**A0A8I5KWQ7, FERM domain-containing protein, Homo sapiens**

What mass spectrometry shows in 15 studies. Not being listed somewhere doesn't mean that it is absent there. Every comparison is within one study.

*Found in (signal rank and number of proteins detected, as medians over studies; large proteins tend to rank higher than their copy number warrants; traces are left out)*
  SW1463 cells [#1100 of 8600 (1 study)]
  gingival fibroblasts (Homo sapiens with Human alphaherpesvirus 1) [#930 of 5200 (1 study)]
  HMC3 cells [#1900 of 8200 (1 study)]
  Ramos cells [#2400 of 6800 (1 study)]
  pancreatic islets [#2000 of 4700 (1 study)]
  temporal artery [#2200 of 4200 (1 study)]
  PSN1 cells [#3300 of 8900 (1 study)]
  IMR-90 cells [#3100 of 7500 (1 study)]
  occipital artery [#2700 of 4200 (1 study)]
  thoracic aorta [#4000 of 6800 (1 study)]

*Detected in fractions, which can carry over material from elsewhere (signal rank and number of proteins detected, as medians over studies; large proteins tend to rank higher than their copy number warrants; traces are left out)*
  H1299 cells, nuclear inclusions [#660 of 3300 (1 study)]
  IMR-90 cells, soluble fraction [#1500 of 7100 (1 study)]
  HEK293F cells, cytoplasm [#1600 of 5700 (1 study)]

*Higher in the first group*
  retinoic acid in 3% FBS for 6 days vs undifferentiated [human SH-SY5Y neuroblastoma cells]: 2.2× (n=3)

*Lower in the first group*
  cysteine vs untreated [human cultured cells]: 3.5× (n=3)
  PRMT6 knockout vs none, both in JMJD5 knockout cells [human HepG2 cells]: 1.7× (n=3)
  25 µM mitragynine (24 h) vs DMSO vehicle [human HT-29 colorectal adenocarcinoma cells]: 1.6× (n=5)
  FT671 vs DMSO, undifferentiated [human SH-SY5Y neuroblastoma cells]: 1.6× (n=3)